# Metabolites identified in baboon whole blood by untargeted LC-MS/MS

Whole blood from baboons (Papio) was analysed by reversed-phase liquid chromatography on a polar C18 column with positive-mode electrospray on an Orbitrap mass spectrometer, using data-dependent fragmentation. Compounds were named by matching their fragment spectra to reference libraries, which favours well-catalogued small polar molecules and misses many major blood metabolites.

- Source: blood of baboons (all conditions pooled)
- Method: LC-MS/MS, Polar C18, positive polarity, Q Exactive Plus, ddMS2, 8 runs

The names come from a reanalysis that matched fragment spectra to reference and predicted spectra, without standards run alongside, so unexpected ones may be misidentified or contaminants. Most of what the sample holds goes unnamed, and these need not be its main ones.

Arginine: seen in 8 of 8 runs; Asp-Phe: seen in 8 of 8 runs; CAR 2:0: seen in 8 of 8 runs; Cortisone: seen in 8 of 8 runs; gamma-Glutamylmethionine: seen in 8 of 8 runs; Ketamine: seen in 8 of 8 runs; Methionine: seen in 8 of 8 runs; Phenylacetylglutamine: seen in 8 of 8 runs; Tyrosine: seen in 8 of 8 runs; Phenylalanyl-tryptophan: seen in 7 of 8 runs; Choline: seen in 6 of 8 runs; Cortisol: seen in 6 of 8 runs; Glu-Tyr: seen in 6 of 8 runs; Hypaphorine: seen in 6 of 8 runs; Kynurenine: seen in 6 of 8 runs; Pantothenic acid: seen in 6 of 8 runs; Phenylacetylcarnitine: seen in 5 of 8 runs; Cholic acid: seen in 4 of 8 runs; Histidine: seen in 3 of 8 runs; N6,N6,N6-Trimethyllysine: seen in 2 of 8 runs.

Most identifications are amino acids, small peptides and carnitines. Cortisol and its inactive counterpart cortisone, the tryptophan breakdown product kynurenine, and phenylacetylglutamine, a product of gut-microbial phenylalanine metabolism, are also found. Ketamine is a synthetic anaesthetic that the body does not make, so its detection points to drug exposure of the animals.